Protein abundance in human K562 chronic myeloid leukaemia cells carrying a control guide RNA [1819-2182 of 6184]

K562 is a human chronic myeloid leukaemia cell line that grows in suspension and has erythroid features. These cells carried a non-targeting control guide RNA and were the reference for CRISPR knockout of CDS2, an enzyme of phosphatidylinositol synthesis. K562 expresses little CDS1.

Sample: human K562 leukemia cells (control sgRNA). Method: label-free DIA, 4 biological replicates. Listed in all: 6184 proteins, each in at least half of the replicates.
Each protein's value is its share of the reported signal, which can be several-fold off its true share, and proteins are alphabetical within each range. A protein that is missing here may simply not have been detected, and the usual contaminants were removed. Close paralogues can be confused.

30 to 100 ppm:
- ABI1, Abl interactor 1
- ACAA2, 3-ketoacyl-CoA thiolase, mitochondrial
- ACAD9, Complex I assembly factor ACAD9, mitochondrial
- ACO1, Cytoplasmic aconitate hydratase
- ACOT9, Acyl-coenzyme A thioesterase 9, mitochondrial
- ACSS2, Acetyl-coenzyme A synthetase, cytoplasmic
- AGO2, Protein argonaute-2
- ALDH16A1, Aldehyde dehydrogenase family 16 member A1
- ALG5, Dolichyl-phosphate beta-glucosyltransferase
- ALG8, Dolichyl pyrophosphate Glc1Man9GlcNAc2 alpha-1,3-glucosyltransferase
- AMPD2, AMP deaminase 2
- AP1M1/AP1M2, AP-1 complex subunit mu-1
- AP3D1, AP-3 complex subunit delta-1
- APIP, Methylthioribulose-1-phosphate dehydratase
- ARMC10, Armadillo repeat-containing protein 10
- ASAH1, Acid ceramidase
- ASF1A, Histone chaperone ASF1A
- ASH2L, Set1/Ash2 histone methyltransferase complex subunit ASH2
- ASL, Argininosuccinate lyase
- ASPSCR1, Tether containing UBX domain for GLUT4
- ATL3, Atlastin-3
- ATP2B1/ATP2B4, Plasma membrane calcium-transporting ATPase 1
- ATP5MK, ATP synthase F(0) complex subunit k, mitochondrial
- ATP6AP1, V-type proton ATPase subunit S1
- ATXN2, Ataxin-2
- BCAT2, Branched-chain-amino-acid aminotransferase, mitochondrial
- BCCIP, BRCA2 and CDKN1A-interacting protein
- BCL2L1, Bcl-2-like protein 1
- BCL7C/BCL7B, B-cell CLL/lymphoma 7 protein family member C
- BIRC6, Dual E2 ubiquitin-conjugating enzyme/E3 ubiquitin-protein ligase BIRC6
- BMS1, Ribosome biogenesis protein BMS1 homolog
- BST2, Bone marrow stromal antigen 2
- CA8, Carbonic anhydrase-related protein
- CAPG, Macrophage-capping protein
- CCDC12, Coiled-coil domain-containing protein 12
- CCDC9, Coiled-coil domain-containing protein 9
- CCS, Copper chaperone for superoxide dismutase
- CD2BP2, CD2 antigen cytoplasmic tail-binding protein 2
- CDIPT, CDP-diacylglycerol--inositol 3-phosphatidyltransferase
- CEP135, Centrosomal protein of 135 kDa
- CFAP298, Cilia- and flagella-associated protein 298
- CHERP, Calcium homeostasis endoplasmic reticulum protein
- CHID1, Chitinase domain-containing protein 1
- CIAO1, Probable cytosolic iron-sulfur protein assembly protein CIAO1
- CLUH, Clustered mitochondria protein homolog
- CMSS1, Protein CMSS1
- CNP, 2',3'-cyclic-nucleotide 3'-phosphodiesterase
- COA7, Cytochrome c oxidase assembly factor 7
- COASY, Bifunctional coenzyme A synthase
- COLGALT2, Procollagen galactosyltransferase 2
- COPS5, COP9 signalosome complex subunit 5
- COX15, Heme A synthase COX15
- COX6B1, Cytochrome c oxidase subunit 6B1
- CPPED1, Serine/threonine-protein phosphatase CPPED1
- CPSF1, Cleavage and polyadenylation specificity factor subunit 1
- CREB1/ATF1, Cyclic AMP-responsive element-binding protein 1
- CRTAP, Cartilage-associated protein
- CSK, Tyrosine-protein kinase CSK
- CSNK1A1, Casein kinase I isoform alpha
- CSNK2A2, Casein kinase II subunit alpha'
- CTR9, RNA polymerase-associated protein CTR9 homolog
- CTSL, Procathepsin L
- CTU1, Cytoplasmic tRNA 2-thiolation protein 1
- CUL4B, Cullin-4B
- CWC15, Spliceosome-associated protein CWC15 homolog
- CYC1, Cytochrome c1, heme protein, mitochondrial
- DCTN1, Dynactin subunit 1
- DDAH2, Putative hydrolase DDAH2
- DDX41, Probable ATP-dependent RNA helicase DDX41
- DDX47, Probable ATP-dependent RNA helicase DDX47
- DDX50, ATP-dependent RNA helicase DDX50
- DDX52, Probable ATP-dependent RNA helicase DDX52
- DDX56, Probable ATP-dependent RNA helicase DDX56
- DERL1, Derlin-1
- DFFA, DNA fragmentation factor subunit alpha
- DHX16, Pre-mRNA-splicing factor ATP-dependent RNA helicase DHX16
- DHX8, ATP-dependent RNA helicase DHX8
- DIS3, Exosome complex exonuclease RRP44
- DNTTIP2, Deoxynucleotidyltransferase terminal-interacting protein 2
- DOCK11, Dedicator of cytokinesis protein 11
- DPH2, 2-(3-amino-3-carboxypropyl)histidine synthase subunit 2
- DPM3, Dolichol-phosphate mannosyltransferase subunit 3
- DUS3L, tRNA-dihydrouridine(47) synthase [NAD(P)(+)]-like
- DYNLRB1, Dynein light chain roadblock-type 1
- EIF1B/EIF1, Eukaryotic translation initiation factor 1b
- EIF4A2, Eukaryotic initiation factor 4A-II
- ELP1, Elongator complex protein 1
- ELP3, Elongator complex protein 3
- EMC1, ER membrane protein complex subunit 1
- EML4, Echinoderm microtubule-associated protein-like 4
- EPS15, Epidermal growth factor receptor substrate 15
- ERAP1, Endoplasmic reticulum aminopeptidase 1
- ERH, Enhancer of rudimentary homolog
- ERLIN1, Erlin-1
- EXOSC1, Exosome complex component CSL4
- EXOSC3, Exosome complex component RRP40
- EXOSC7, Exosome complex component RRP42
- EXOSC8, Exosome complex component RRP43
- FAM114A2, Protein FAM114A2
- FAM98A, Protein FAM98A
- FBXL20, F-box/LRR-repeat protein 20
- FCF1, rRNA-processing protein FCF1 homolog
- FCGR2A/FCGR2C, Low affinity immunoglobulin gamma Fc region receptor II-a
- FHOD1, FH1/FH2 domain-containing protein 1
- FOXRED1, FAD-dependent oxidoreductase domain-containing protein 1
- FRK, Tyrosine-protein kinase FRK
- GABARAPL2, Gamma-aminobutyric acid receptor-associated protein-like 2
- GATA1, Erythroid transcription factor
- GCDH, Glutaryl-CoA dehydrogenase, mitochondrial
- GEMIN5, Gem-associated protein 5
- GLRX5, Glutaredoxin-related protein 5, mitochondrial
- GMFG, Glia maturation factor gamma
- GNB1L, Guanine nucleotide-binding protein subunit beta-like protein 1
- GNS, N-acetylglucosamine-6-sulfatase
- GOLPH3, Golgi phosphoprotein 3
- GPD2, Glycerol-3-phosphate dehydrogenase, mitochondrial
- GPKOW, G-patch domain and KOW motifs-containing protein
- HAX1, HCLS1-associated protein X-1
- HBS1L, HBS1-like protein
- HCLS1, Hematopoietic lineage cell-specific protein
- HIBCH, 3-hydroxyisobutyryl-CoA hydrolase, mitochondrial
- HMGCS1, Hydroxymethylglutaryl-CoA synthase, cytoplasmic
- HMGN2, Non-histone chromosomal protein HMG-17
- HSDL2, Hydroxysteroid dehydrogenase-like protein 2
- HTATIP2, Protein HTATIP2
- ICAM1, Intercellular adhesion molecule 1
- IDE, Insulin-degrading enzyme
- ISOC2, Isochorismatase domain-containing protein 2
- IST1, IST1 homolog
- JAGN1, Protein jagunal homolog 1
- JPT1, Jupiter microtubule associated homolog 1
- KGD4, Alpha-ketoglutarate dehydrogenase component 4
- KIFC1, Kinesin-like protein KIFC1
- KPNA3, Importin subunit alpha-4
- KYAT3, Kynurenine--oxoglutarate transaminase 3
- LAMTOR1, Ragulator complex protein LAMTOR1
- LARP4, La-related protein 4
- LARP7, La-related protein 7
- LDB1, LIM domain-binding protein 1
- LLPH, Protein LLP homolog
- LNPK, Endoplasmic reticulum junction formation protein lunapark
- LRBA, Lipopolysaccharide-responsive and beige-like anchor protein
- LRRC57, Leucine-rich repeat-containing protein 57
- LSG1, Large subunit GTPase 1 homolog
- LSM14A, Protein LSM14 homolog A
- LTA4H, Leukotriene A-4 hydrolase
- LTV1, Protein LTV1 homolog
- LYN, Tyrosine-protein kinase Lyn
- LYRM7, Complex III assembly factor LYRM7
- MACF1, Microtubule-actin cross-linking factor 1, isoforms 1/2/3/4/5
- MAGEC1, Melanoma-associated antigen C1
- MAGEC2, Melanoma-associated antigen C2
- MAGT1, Dolichyl-diphosphooligosaccharide--protein glycosyltransferase subunit MAGT1
- MAK16, Protein MAK16 homolog
- MANF, Mesencephalic astrocyte-derived neurotrophic factor
- MAP3K20, Mitogen-activated protein kinase kinase kinase 20
- MAPRE3, Microtubule-associated protein RP/EB family member 3
- MARCKS, Myristoylated alanine-rich C-kinase substrate
- MAVS, Mitochondrial antiviral-signaling protein
- MBD3, Methyl-CpG-binding domain protein 3
- MIDEAS, Mitotic deacetylase-associated SANT domain protein
- MIEF1, Mitochondrial dynamics protein MIEF1
- MIX23, Protein MIX23
- MOB1B/MOB1A, MOB kinase activator 1B
- MPC2, Mitochondrial pyruvate carrier 2
- MPHOSPH10, U3 small nucleolar ribonucleoprotein protein MPP10
- MRE11, Double-strand break repair protein MRE11
- MRPL1, Large ribosomal subunit protein uL1m
- MRPL13, Large ribosomal subunit protein uL13m
- MRPL18, Large ribosomal subunit protein uL18m
- MRPL23, Large ribosomal subunit protein uL23m
- MRPL27, Large ribosomal subunit protein bL27m
- MRPL34, Large ribosomal subunit protein bL34m
- MRPL39, Large ribosomal subunit protein mL39
- MRPL41, Large ribosomal subunit protein mL41
- MRPL43, Large ribosomal subunit protein mL43
- MRPL44, Large ribosomal subunit protein mL44
- MRPL49, Large ribosomal subunit protein mL49
- MRPL54, Large ribosomal subunit protein mL54
- MRPS10, Small ribosomal subunit protein uS10m
- MRPS14, Small ribosomal subunit protein uS14m
- MRPS15, Small ribosomal subunit protein uS15m
- MRPS18A, Large ribosomal subunit protein mL66
- MRPS30, Large ribosomal subunit protein mL65
- MYCBP, c-Myc-binding protein
- NAA25, N-alpha-acetyltransferase 25, NatB auxiliary subunit
- NAE1, NEDD8-activating enzyme E1 regulatory subunit
- NAPG, Gamma-soluble NSF attachment protein
- NAPRT, Nicotinate phosphoribosyltransferase
- NCAPH, Condensin complex subunit 2
- NCOA5, Nuclear receptor coactivator 5
- NDRG3, Protein NDRG3
- NDUFA11, NADH dehydrogenase [ubiquinone] 1 alpha subcomplex subunit 11
- NDUFA6, NADH dehydrogenase [ubiquinone] 1 alpha subcomplex subunit 6
- NDUFA9, NADH dehydrogenase [ubiquinone] 1 alpha subcomplex subunit 9, mitochondrial
- NDUFB1, NADH dehydrogenase [ubiquinone] 1 beta subcomplex subunit 1
- NDUFB3, NADH dehydrogenase [ubiquinone] 1 beta subcomplex subunit 3
- NDUFV1, NADH dehydrogenase [ubiquinone] flavoprotein 1, mitochondrial
- NFU1, NFU1 iron-sulfur cluster scaffold homolog, mitochondrial
- NFYB, Nuclear transcription factor Y subunit beta
- NFYC, Nuclear transcription factor Y subunit gamma
- NGDN, Neuroguidin
- NIBAN1, Protein Niban 1
- NIT1, Deaminated glutathione amidase
- NLE1, Notchless protein homolog 1
- NLN, Neurolysin, mitochondrial
- NOL11, Nucleolar protein 11
- NOL6, Nucleolar protein 6
- NOL9, Polynucleotide 5'-hydroxyl-kinase NOL9
- NRAS, GTPase NRas
- NUMB, Protein numb homolog
- NUP107, Nuclear pore complex protein Nup107
- NUP160, Nuclear pore complex protein Nup160
- NUP58, Nucleoporin p58/p45
- NUP62, Nuclear pore glycoprotein p62
- OSBPL3, Oxysterol-binding protein-related protein 3
- P3H1, Prolyl 3-hydroxylase 1
- PAK1IP1, p21-activated protein kinase-interacting protein 1
- PALS2, Protein PALS2
- PAPSS1, Bifunctional 3'-phosphoadenosine 5'-phosphosulfate synthase 1
- PCYOX1, Prenylcysteine oxidase 1
- PCYT1A, Choline-phosphate cytidylyltransferase A
- PDE12, 2',5'-phosphodiesterase 12
- PDLIM7, PDZ and LIM domain protein 7
- PDS5A, Sister chromatid cohesion protein PDS5 homolog A
- PDXP, Chronophin
- PEF1, Peflin
- PEX13, Peroxisomal membrane protein PEX13
- PEX14, Peroxisomal membrane protein PEX14
- PIGT, GPI-anchor transamidase component PIGT
- PNO1, RNA-binding protein PNO1
- POLG2, DNA polymerase subunit gamma-2
- POLR2B, DNA-directed RNA polymerase II subunit RPB2
- POLR2L, DNA-directed RNA polymerases I, II, and III subunit RPABC5
- POLRMT, DNA-directed RNA polymerase, mitochondrial
- PPAN, Suppressor of SWI4 1 homolog
- PPIG, Peptidyl-prolyl cis-trans isomerase G
- PPIL2, RING-type E3 ubiquitin-protein ligase PPIL2
- PPIL4, Peptidyl-prolyl cis-trans isomerase-like 4
- PPIP5K2, Inositol hexakisphosphate and diphosphoinositol-pentakisphosphate kinase 2
- PPP2R1B, Serine/threonine-protein phosphatase 2A 65 kDa regulatory subunit A beta isoform
- PPP2R5D, Serine/threonine-protein phosphatase 2A 56 kDa regulatory subunit delta isoform
- PPP6C, Serine/threonine-protein phosphatase 6 catalytic subunit
- PPWD1, Peptidylprolyl isomerase domain and WD repeat-containing protein 1
- PRKAR1A, cAMP-dependent protein kinase type I-alpha regulatory subunit
- PRKRA, Interferon-inducible double-stranded RNA-dependent protein kinase activator A
- PRMT3, Protein arginine N-methyltransferase 3
- PRPF4, U4/U6 small nuclear ribonucleoprotein Prp4
- PRPSAP2/PRPSAP1, Phosphoribosyl pyrophosphate synthase-associated protein 2
- PRRC1, Protein PRRC1
- PSME4, Proteasome activator complex subunit 4
- PSMF1, Proteasome inhibitor PI31 subunit
- PSMG3, Proteasome assembly chaperone 3
- PTCD3, Small ribosomal subunit protein mS39
- PTGES2, Prostaglandin E synthase 2
- PUM1/PUM2, Pumilio homolog 1
- PURA, Transcriptional activator protein Pur-alpha
- PUS7, Pseudouridylate synthase 7 homolog
- PYGB, Glycogen phosphorylase, brain form
- QDPR, Dihydropteridine reductase
- QPCTL, Glutaminyl-peptide cyclotransferase-like protein
- RAB13, Ras-related protein Rab-13
- RANBP3, Ran-binding protein 3
- RBM10, RNA-binding protein 10
- RBM12B, RNA-binding protein 12B
- RBM34, RNA-binding protein 34
- RBM4B/RBM4, RNA-binding protein 4B
- RBM7, RNA-binding protein 7
- RCN2, Reticulocalbin-2
- RCOR1, REST corepressor 1
- REEP5, Receptor expression-enhancing protein 5
- REPS1, RalBP1-associated Eps domain-containing protein 1
- RFC3, Replication factor C subunit 3
- RHOC, Rho-related GTP-binding protein RhoC
- RIF1, Telomere-associated protein RIF1
- RNASET2, Ribonuclease T2
- RNF213, E3 ubiquitin-protein ligase RNF213
- RNF40, E3 ubiquitin-protein ligase BRE1B
- RNMT, mRNA cap guanine-N(7) methyltransferase
- RPL26L1, Ribosomal protein uL24-like
- RPP30, Ribonuclease P protein subunit p30
- RPS19BP1, Active regulator of SIRT1
- RPS6KA3, Ribosomal protein S6 kinase alpha-3
- RRBP1, Ribosome-binding protein 1
- RRM1, Ribonucleoside-diphosphate reductase large subunit
- RSU1, Ras suppressor protein 1
- RTCA, RNA 3'-terminal phosphate cyclase
- S100A13, Protein S100-A13
- SART1, U4/U6.U5 tri-snRNP-associated protein 1
- SCAF1, Splicing factor, arginine/serine-rich 19
- SCFD1, Sec1 family domain-containing protein 1
- SDCBP, Syntenin-1
- SDHC, Succinate dehydrogenase cytochrome b560 subunit, mitochondrial
- SEC23A, Protein transport protein Sec23A
- SEPTIN8, Septin-8
- SERF2, Small EDRK-rich factor 2
- SF3B4, Splicing factor 3B subunit 4
- SLC25A12, Electrogenic aspartate/glutamate antiporter SLC25A12, mitochondrial
- SLC29A1, Equilibrative nucleoside transporter 1
- SLC35A4, SLC35A4 upstream open reading frame protein
- SLC38A5, Sodium-coupled neutral amino acid transporter 5
- SLIRP, SRA stem-loop-interacting RNA-binding protein, mitochondrial
- SLK, STE20-like serine/threonine-protein kinase
- SLTM, SAFB-like transcription modulator
- SMARCC2, SWI/SNF complex subunit SMARCC2
- SMC5, Structural maintenance of chromosomes protein 5
- SNRPE, Small nuclear ribonucleoprotein E
- SNW1, SNW domain-containing protein 1
- SNX6, Sorting nexin-6
- SPC24, Kinetochore protein Spc24
- SPTLC1, Serine palmitoyltransferase 1
- SSX1, Protein SSX1
- STARD9, StAR-related lipid transfer protein 9
- STAT1, Signal transducer and activator of transcription 1-alpha/beta
- STAT3, Signal transducer and activator of transcription 3
- STRN, Striatin
- STUB1, E3 ubiquitin-protein ligase CHIP
- STX4, Syntaxin-4
- SUPT5H, Transcription elongation factor SPT5
- SURF6, Surfeit locus protein 6
- TBC1D15, TBC1 domain family member 15
- TBL1XR1, F-box-like/WD repeat-containing protein TBL1XR1
- TFB1M, Dimethyladenosine transferase 1, mitochondrial
- TFB2M, Dimethyladenosine transferase 2, mitochondrial
- TFIP11, Tuftelin-interacting protein 11
- THG1L, Probable tRNA(His) guanylyltransferase
- THOC5, THO complex subunit 5
- THOC6, THO complex subunit 6
- THUMPD3, tRNA (guanine(6)-N(2))-methyltransferase THUMP3
- TIMELESS, Protein timeless homolog
- TMBIM1, Protein lifeguard 3
- TMEM126A, Transmembrane protein 126A
- TMEM167A, Protein kish-A
- TNFAIP2, Tumor necrosis factor alpha-induced protein 2
- TP53RK, EKC/KEOPS complex subunit TP53RK
- TPP1, Tripeptidyl-peptidase 1
- TPX2, Targeting protein for Xklp2
- TRAPPC5, Trafficking protein particle complex subunit 5
- TSPAN3, Tetraspanin-3
- TSSC4, U5 small nuclear ribonucleoprotein TSSC4
- TUBB2A, Tubulin beta-2A chain
- TXLNA, Alpha-taxilin
- UBA3, NEDD8-activating enzyme E1 catalytic subunit
- UBA5, Ubiquitin-like modifier-activating enzyme 5
- UBE2G2, Ubiquitin-conjugating enzyme E2 G2
- UBE3A, Ubiquitin-protein ligase E3A
- UBQLN2, Ubiquilin-2
- UBXN4, UBX domain-containing protein 4
- UFL1, E3 UFM1-protein ligase 1
- UFM1, Ubiquitin-fold modifier 1
- UQCR10, Cytochrome b-c1 complex subunit 9
- USP9X, Ubiquitin carboxyl-terminal hydrolase 9X
- UTP15, U3 small nucleolar RNA-associated protein 15 homolog
- UTP3, Something about silencing protein 10
- VPS28, Vacuolar protein sorting-associated protein 28 homolog
- WASF2, Actin-binding protein WASF2
- WDR3, WD repeat-containing protein 3
- WDR5, WD repeat-containing protein 5
- WDR74, WD repeat-containing protein 74
- YDJC, Carbohydrate deacetylase
- YIF1B, Protein YIF1B
- YIPF3, Protein YIPF3
- YKT6, Synaptobrevin homolog YKT6
- ZNF512, Zinc finger protein 512